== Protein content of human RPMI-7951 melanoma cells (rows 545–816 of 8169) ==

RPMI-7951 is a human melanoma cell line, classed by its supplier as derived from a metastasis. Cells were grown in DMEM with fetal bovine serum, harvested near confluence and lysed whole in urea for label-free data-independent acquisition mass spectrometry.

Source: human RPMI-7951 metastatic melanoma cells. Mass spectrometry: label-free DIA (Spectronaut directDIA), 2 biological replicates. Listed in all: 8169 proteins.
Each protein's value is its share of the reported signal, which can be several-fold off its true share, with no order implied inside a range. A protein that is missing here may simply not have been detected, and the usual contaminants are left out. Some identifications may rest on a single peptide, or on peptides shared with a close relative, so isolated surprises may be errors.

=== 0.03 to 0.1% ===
gene name	name
ACAT1	Acetyl-CoA acetyltransferase, mitochondrial
ACLY	ATP-citrate synthase
ANXA4	Annexin A4
ARCN1	Coatomer subunit delta
ATP5F1C	ATP synthase F(1) complex subunit gamma, mitochondrial
ATP5PO	ATP synthase peripheral stalk subunit OSCP, mitochondrial
B2M	Beta-2-microglobulin
BUB3	Mitotic checkpoint protein BUB3
CACNG6	Voltage-dependent calcium channel gamma-6 subunit
COL6A1	Collagen alpha-1(VI) chain
COPB1	Coatomer subunit beta
COPE	Coatomer subunit epsilon
COTL1	Coactosin-like protein
CRMP1	Dihydropyrimidinase-related protein 1
CRTAP	Cartilage-associated protein
DAZAP1	DAZ-associated protein 1
DDT	D-dopachrome decarboxylase
DDX21	Nucleolar RNA helicase 2
DDX5	Probable ATP-dependent RNA helicase DDX5
DLAT	Dihydrolipoyllysine-residue acetyltransferase component of pyruvate dehydrogenase complex, mitochondrial
DYNC1H1	Cytoplasmic dynein 1 heavy chain 1
EIF2S3	Eukaryotic translation initiation factor 2 subunit 3
EIF4B	Eukaryotic translation initiation factor 4B
EIF4G1	Eukaryotic translation initiation factor 4 gamma 1
ENTPD1	Ectonucleoside triphosphate diphosphohydrolase 1
EPRS1	Bifunctional glutamate/proline--tRNA ligase
ERO1A	ERO1-like protein alpha
ESD	S-formylglutathione hydrolase
ESYT1	Extended synaptotagmin-1
FAH	Fumarylacetoacetase
FARSA	Phenylalanine--tRNA ligase alpha subunit
FKBP2	Peptidyl-prolyl cis-trans isomerase FKBP2
FOLH1	Glutamate carboxypeptidase 2
FOXM1	Forkhead box protein M1
H1-10	Histone H1.10
HDGFL2	Hepatoma-derived growth factor-related protein 2
HNRNPA0	Heterogeneous nuclear ribonucleoprotein A0
IMMT	MICOS complex subunit MIC60
IPO7	Importin-7
ITGAV	Integrin alpha-V
LMAN2	Vesicular integral-membrane protein VIP36
LUC7L2	Putative RNA-binding protein Luc7-like 2
MAGED2	Melanoma-associated antigen D2
MYO1C	Unconventional myosin-Ic
NFATC4	Nuclear factor of activated T-cells, cytoplasmic 4
NUDC	Nuclear migration protein nudC
NUDT5	ADP-sugar pyrophosphatase
PFKL	ATP-dependent 6-phosphofructokinase, liver type
PFN2	Profilin-2
PLOD2	Procollagen-lysine,2-oxoglutarate 5-dioxygenase 2
PLS3	Plastin-3
PLXNA1	Plexin-A1
PRDX4	Peroxiredoxin-4
PSMD14	26S proteasome non-ATPase regulatory subunit 14
PSME2	Proteasome activator complex subunit 2
PTMS	Parathymosin
PYGB	Glycogen phosphorylase, brain form
RAD23B	UV excision repair protein RAD23 homolog B
RANBP1	Ran-specific GTPase-activating protein
RPL24	Large ribosomal subunit protein eL24
RPL26L1	Ribosomal protein uL24-like
RPS27L	Ribosomal protein eS27-like
RTCB	RNA-splicing ligase RtcB homolog
SCARB2	Lysosome membrane protein 2
SEC13	Protein SEC13 homolog
SEC22B	Vesicle-trafficking protein SEC22b
SOD2	Superoxide dismutase [Mn], mitochondrial
SRM	Spermidine synthase
STT3A	Dolichyl-diphosphooligosaccharide--protein glycosyltransferase subunit STT3A
SUCLG2	Succinate--CoA ligase [GDP-forming] subunit beta, mitochondrial
TARS1	Threonine--tRNA ligase 1, cytoplasmic
TFG	Protein TFG
TMEM109	Voltage-gated monoatomic cation channel TMEM109
UGP2	UTP--glucose-1-phosphate uridylyltransferase
UQCRC1	Cytochrome b-c1 complex subunit 1, mitochondrial
UQCRFS1	Cytochrome b-c1 complex subunit Rieske, mitochondrial

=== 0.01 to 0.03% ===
gene	description
ACIN1	Apoptotic chromatin condensation inducer in the nucleus
ACP1	Low molecular weight phosphotyrosine protein phosphatase
ACSL3	Fatty acid CoA ligase Acsl3
ACTL6A	Actin-like protein 6A
ACTR2	Actin-related protein 2
AHSA1	Activator of 90 kDa heat shock protein ATPase homolog 1
AKAP17A	A-kinase anchor protein 17A
ALDH7A1	Alpha-aminoadipic semialdehyde dehydrogenase
ALDH9A1	4-trimethylaminobutyraldehyde dehydrogenase
ALYREF	THO complex subunit 4
AP2M1	AP-2 complex subunit mu
AP2S1	AP-2 complex subunit sigma
API5	Apoptosis inhibitor 5
ARL6IP5	PRA1 family protein 3
ARPC2	Actin-related protein 2/3 complex subunit 2
ASPH	Aspartyl/asparaginyl beta-hydroxylase
ATAD3B	ATPase family AAA domain-containing protein 3B
ATP1B3	Sodium/potassium-transporting ATPase subunit beta-3
ATP5ME	ATP synthase F(0) complex subunit e, mitochondrial
ATP5PB	ATP synthase peripheral stalk subunit b, mitochondrial
ATP5PD	ATP synthase peripheral stalk subunit d, mitochondrial
BCLAF1	Bcl-2-associated transcription factor 1
CAPN2	Calpain-2 catalytic subunit
CAPNS1	Calpain small subunit 1
CARS1	Cysteine--tRNA ligase, cytoplasmic
CAST	Calpastatin
CAT	Catalase
CDC37	Hsp90 co-chaperone Cdc37
CKAP4	Cytoskeleton-associated protein 4
CMPK1	UMP-CMP kinase
CNN3	Calponin-3
COPG1	Coatomer subunit gamma-1
COPG2	Coatomer subunit gamma-2
CORO1B	Coronin-1B
CORO1C	Coronin-1C
COX4I1	Cytochrome c oxidase subunit 4 isoform 1, mitochondrial
CPNE1	Copine-1
CPOX	Oxygen-dependent coproporphyrinogen-III oxidase, mitochondrial
CRABP2	Cellular retinoic acid-binding protein 2
CSTF2T	Cleavage stimulation factor subunit 2 tau variant
CTBP1	C-terminal-binding protein 1
CTTN	Src substrate cortactin
CUTA	Protein CutA
CYB5R3	NADH-cytochrome b5 reductase 3
DAD1	Dolichyl-diphosphooligosaccharide--protein glycosyltransferase subunit DAD1
DARS1	Aspartate--tRNA ligase, cytoplasmic
DBNL	Drebrin-like protein
DCTN2	Dynactin subunit 2
DDB1	DNA damage-binding protein 1
DDX1	ATP-dependent RNA helicase DDX1
DDX3X	ATP-dependent RNA helicase DDX3X
DDX6	Probable ATP-dependent RNA helicase DDX6
DECR1	2,4-dienoyl-CoA reductase [(3E)-enoyl-CoA-producing], mitochondrial
DNAJA2	DnaJ homolog subfamily A member 2
DNM2	Dynamin-2
DTYMK	Thymidylate kinase
ECH1	Delta(3,5)-Delta(2,4)-dienoyl-CoA isomerase, mitochondrial
EFHD2	EF-hand domain-containing protein D2
EHD1	EH domain-containing protein 1
EHD3	EH domain-containing protein 3
EIF3A	Eukaryotic translation initiation factor 3 subunit A
EIF3B	Eukaryotic translation initiation factor 3 subunit B
EIF3F	Eukaryotic translation initiation factor 3 subunit F
EIF3H	Eukaryotic translation initiation factor 3 subunit H
EIF4A3	Eukaryotic initiation factor 4A-III
EIF5	Eukaryotic translation initiation factor 5
ETF1	Eukaryotic peptide chain release factor subunit 1
EZR	Ezrin
FAM162A	Protein FAM162A
FASN	Fatty acid synthase
FBL	rRNA 2'-O-methyltransferase fibrillarin
FEN1	Flap endonuclease 1
FLNC	Filamin-C
FRMD4A	FERM domain-containing protein 4A
FUS	RNA-binding protein FUS
FXR2	RNA-binding protein FXR2
GLB1	Beta-galactosidase
GPD2	Glycerol-3-phosphate dehydrogenase, mitochondrial
H1-0	Histone H1.0
HADH	Hydroxyacyl-coenzyme A dehydrogenase, mitochondrial
HDAC2	Histone deacetylase 2
HEXB	Beta-hexosaminidase subunit beta
HINT1	Adenosine 5'-monophosphoramidase HINT1
HSPH1	Heat shock protein 105 kDa
ICAM1	Intercellular adhesion molecule 1
IDH3A	Isocitrate dehydrogenase [NAD] subunit alpha, mitochondrial
ITPA	Inosine triphosphate pyrophosphatase
KARS1	Lysine--tRNA ligase
KMT2E	Inactive histone-lysine N-methyltransferase 2E
LAMP1	Lysosome-associated membrane glycoprotein 1
LPCAT2	Lysophosphatidylcholine acyltransferase 2
LSM8	U6 snRNA-associated Sm-like protein LSm8
MAGOHB	Protein mago nashi homolog 2
MAPK1	Mitogen-activated protein kinase 1
MAT2A	S-adenosylmethionine synthase isoform type-2
MCM2	DNA replication licensing factor MCM2
MCM4	DNA replication licensing factor MCM4
MCM6	DNA replication licensing factor MCM6
MRPL12	Large ribosomal subunit protein bL12m
MTCH2	Mitochondrial carrier homolog 2
MYO1B	Unconventional myosin-Ib
NANS	N-acetylneuraminate-9-phosphate synthase
NAP1L4	Nucleosome assembly protein 1-like 4
NARS1	Asparagine--tRNA ligase, cytoplasmic
NCS1	Neuronal calcium sensor 1
NDUFS3	NADH dehydrogenase [ubiquinone] iron-sulfur protein 3, mitochondrial
NDUFV1	NADH dehydrogenase [ubiquinone] flavoprotein 1, mitochondrial
NIBAN2	Protein Niban 2
NSF	Vesicle-fusing ATPase
NT5E	5'-nucleotidase
NUMA1	Nuclear mitotic apparatus protein 1
NUP93	Nuclear pore complex protein Nup93
P3H1	Prolyl 3-hydroxylase 1
P4HA2	Prolyl 4-hydroxylase subunit alpha-2
PABPC4	Polyadenylate-binding protein 4
PAICS	Bifunctional phosphoribosylaminoimidazole carboxylase/phosphoribosylaminoimidazole succinocarboxamide synthetase
PCK2	Phosphoenolpyruvate carboxykinase [GTP], mitochondrial
PCMT1	Protein-L-isoaspartate(D-aspartate) O-methyltransferase
PDCD5	Programmed cell death protein 5
PGAM5	Serine/threonine-protein phosphatase PGAM5, mitochondrial
PGLS	6-phosphogluconolactonase
PGM1	Phosphoglucomutase-1
PGRMC1	Membrane-associated progesterone receptor component 1
PHGDH	D-3-phosphoglycerate dehydrogenase
PLOD1	Procollagen-lysine,2-oxoglutarate 5-dioxygenase 1
PML	Protein PML
PPP1CB	Serine/threonine-protein phosphatase PP1-beta catalytic subunit
PSAT1	Phosphoserine aminotransferase
PSMA2	Proteasome subunit alpha type-2
PSMA5	Proteasome subunit alpha type-5
PSMB3	Proteasome subunit beta type-3
PSMB4	Proteasome subunit beta type-4
PSMB6	Proteasome subunit beta type-6
PSMC1	26S proteasome regulatory subunit 4
PSMC2	26S proteasome regulatory subunit 7
PSMC3	26S proteasome regulatory subunit 6A
PSMC5	26S proteasome regulatory subunit 8
PSMD11	26S proteasome non-ATPase regulatory subunit 11
PSPC1	Paraspeckle component 1
QARS1	Glutamine--tRNA ligase
QKI	KH domain-containing RNA-binding protein QKI
RAB1B	Ras-related protein Rab-1B
RAB6A	Ras-related protein Rab-6A
RALB	Ras-related protein Ral-B
RBM14	RNA-binding protein 14
RBM8A	RNA-binding protein 8A
RCN2	Reticulocalbin-2
RECQL	ATP-dependent DNA helicase Q1
RPL21	Large ribosomal subunit protein eL21
RPS24	Small ribosomal subunit protein eS24
RRAS	Ras-related protein R-Ras
RSL1D1	Ribosomal L1 domain-containing protein 1
RSU1	Ras suppressor protein 1
RTRAF	RNA transcription, translation and transport factor protein
SARNP	SAP domain-containing ribonucleoprotein
SDHA	Succinate dehydrogenase [ubiquinone] flavoprotein subunit, mitochondrial
SEC61G	Protein transport protein Sec61 subunit gamma
SEPTIN9	Septin-9
SF3A1	Splicing factor 3A subunit 1
SF3A3	Splicing factor 3A subunit 3
SFXN1	Sideroflexin-1
SIX5	Homeobox protein SIX5
SLC25A13	Electrogenic aspartate/glutamate antiporter SLC25A13, mitochondrial
SLC25A24	Mitochondrial adenyl nucleotide antiporter SLC25A24
SLC2A1	Solute carrier family 2, facilitated glucose transporter member 1
SNRNP200	U5 small nuclear ribonucleoprotein 200 kDa helicase
SNRPA1	U2 small nuclear ribonucleoprotein A'
SNRPE	Small nuclear ribonucleoprotein E
SNRPF	Small nuclear ribonucleoprotein F
SNX3	Sorting nexin-3
SRSF10	Serine/arginine-rich splicing factor 10
STAT1	Signal transducer and activator of transcription 1-alpha/beta
STRAP	Serine-threonine kinase receptor-associated protein
STT3B	Dolichyl-diphosphooligosaccharide--protein glycosyltransferase subunit STT3B
SUCLG1	Succinate--CoA ligase [ADP/GDP-forming] subunit alpha, mitochondrial
SUMO1	Small ubiquitin-related modifier 1
TACC2	Transforming acidic coiled-coil-containing protein 2
TARDBP	TAR DNA-binding protein 43
TBCB	Tubulin-folding cofactor B
THY1	Thy-1 membrane glycoprotein
TMED9	Transmembrane emp24 domain-containing protein 9
TOMM40	Mitochondrial import receptor subunit TOM40 homolog
TPR	Nucleoprotein TPR
TRAP1	Heat shock protein 75 kDa, mitochondrial
TSN	Translin
TXNDC17	Thioredoxin domain-containing protein 17
TXNRD1	Thioredoxin reductase 1, cytoplasmic
U2AF1	Splicing factor U2AF 35 kDa subunit
UBE2I	SUMO-conjugating enzyme UBC9
UBE2K	Ubiquitin-conjugating enzyme E2 K
UBE2M	NEDD8-conjugating enzyme Ubc12
UGDH	UDP-glucose 6-dehydrogenase
USP5	Ubiquitin carboxyl-terminal hydrolase 5
VAPA	Vesicle-associated membrane protein-associated protein A
VDAC3	Non-selective voltage-gated ion channel VDAC3
XRN2	5'-3' exoribonuclease 2